**LOC100284287 – O-methyltransferase ZRP4 in Zea mays**

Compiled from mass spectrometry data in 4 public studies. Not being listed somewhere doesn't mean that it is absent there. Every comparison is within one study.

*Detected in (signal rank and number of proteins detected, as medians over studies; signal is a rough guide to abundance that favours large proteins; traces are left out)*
- root [no. 14 of 1000 (3 studies, 10 to 70)]
- root (Zea mays with Herbaspirillum seropedicae) [no. 36 of 1000 (1 study)]
- leaf [no. 170 of 1500 (1 study)]

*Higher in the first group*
- PEG osmotic stress vs control in sensitive line [leaves of popcorn maize seedlings of the osmotic-sensitive inbred line 1877-3]: 1.9-fold (n=3)